**Protein CHLOROPLAST J-LIKE DOMAIN 1, chloroplastic (CJD1) in Arabidopsis thaliana**

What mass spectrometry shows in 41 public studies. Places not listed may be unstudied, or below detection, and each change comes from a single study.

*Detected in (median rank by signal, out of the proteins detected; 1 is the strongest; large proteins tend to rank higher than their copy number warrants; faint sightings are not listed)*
- leaf trichomes | no. 480 of 940 (1 study)
- whole plant | no. 1500 of 4600 (5 studies, 1400 to 3000)
- leaf | no. 1100 of 2600 (8 studies, middle half 980 to 1400)
- shoot | no. 1700 of 4400 (5 studies, 1100 to 2800)
- rosette | no. 1700 of 4600 (2 studies, 1700 to 1800)
- seedling | no. 1900 of 4100 (14 studies, middle half 1300 to 2300)
- leaf epidermis | no. 1800 of 3700 (1 study)
- leaf epidermis (Arabidopsis thaliana with Fusarium graminearum) | no. 1800 of 3600 (1 study)
- seedling (Arabidopsis thaliana with Actinacidiphila bryophytorum) | no. 1500 of 2400 (1 study)
- seedling (Arabidopsis thaliana with Actinacidiphila cocklensis) | no. 1500 of 2400 (1 study)
- seed | no. 2900 of 7800 (1 study)
- root | no. 2500 of 4800 (3 studies, 2100 to 4200)

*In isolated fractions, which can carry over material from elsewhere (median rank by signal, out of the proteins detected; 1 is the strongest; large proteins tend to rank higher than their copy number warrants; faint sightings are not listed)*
- shoot, thylakoids | no. 620 of 2600 (1 study)
- leaf, thylakoid membranes | no. 600 of 2000 (1 study)
- chloroplasts | no. 960 of 3700 (1 study)
- seed, polysomes | no. 1500 of 6400 (1 study)

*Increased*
- seeds of Arabidopsis thaliana accession Col-0 | imbibed (48 h) vs after-ripened seeds, monosomal fraction | 5.4x (n=3)

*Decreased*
- leaves of 28-day-old Arabidopsis thaliana plants | pNHP2 line vs wild type | 1.6x (n=3)
- 6-day-old Arabidopsis thaliana Col-0 seedlings | lincomycin vs untreated, in Col-0 | 1.6x (n=3)
- Arabidopsis thaliana Col-0 plants | carbon starvation vs control with carbon | 2.7x (n=4)
- Arabidopsis thaliana Col-0 plants | nitrogen starvation vs control with nitrogen | 3.2x (n=4)
- Arabidopsis thaliana plants | nitrogen starvation vs control with nitrogen, in atg5 knockout | 2x (n=4)
- Arabidopsis thaliana plants | carbon starvation vs control with carbon, in atg7 knockout | 2.5x (n=4); this study has 3 more such comparisons

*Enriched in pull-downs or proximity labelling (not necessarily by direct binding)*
- streptavidin pull-downs from 7-day-old Arabidopsis thaliana seedlings expressing TurboID-Venus-ROP6 vs streptavidin pull-downs from 7-day-old Arabidopsis thaliana seedlings expressing TurboID-YFP | TurboID-ROP6 pull-down vs TurboID-YFP alone, both mock-treated | 4.7x (n=3)